== DHRS4, Uncharacterized protein in Gallus gallus ==

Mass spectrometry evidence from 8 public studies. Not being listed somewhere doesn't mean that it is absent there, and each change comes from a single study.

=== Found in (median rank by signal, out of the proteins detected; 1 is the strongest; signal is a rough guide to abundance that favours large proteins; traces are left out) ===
liver; no. 450 of 3300 (2 studies, 420 to 470)
chondrogenic micromass culture; no. 2000 of 5900 (1 study)
bursa of Fabricius (Gallus gallus with Reticuloendotheliosis virus); no. 2300 of 5600 (1 study)
brain; no. 2700 of 6300 (1 study)
midbrain; no. 2700 of 5800 (1 study)
DT40 cells; no. 3000 of 6100 (1 study)

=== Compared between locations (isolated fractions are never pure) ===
migrasomes (trypsin) vs cell body — Gallus gallus embryo cells — 2.4x higher (n=2)